== Staphylococcus aureus glpT Glycerol-3-phosphate transporter ==

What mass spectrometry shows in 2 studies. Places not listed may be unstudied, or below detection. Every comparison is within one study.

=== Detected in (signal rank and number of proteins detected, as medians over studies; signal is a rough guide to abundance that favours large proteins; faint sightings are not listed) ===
  cultured cells; no. 1100 of 1900 (1 study)

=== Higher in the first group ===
  6 h vs 3 h of growth [cells of Staphylococcus aureus USA300 LAC grown in TSB]: 1.7x (n=4)
  16 h vs 3 h of growth [cells of Staphylococcus aureus USA300 LAC grown in TSB]: 1.6x (n=4)

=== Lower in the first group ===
  6 µM L15 (5 h) vs DMSO [Staphylococcus aureus USA300 Lac (JE2) cells]: 3x (n=4)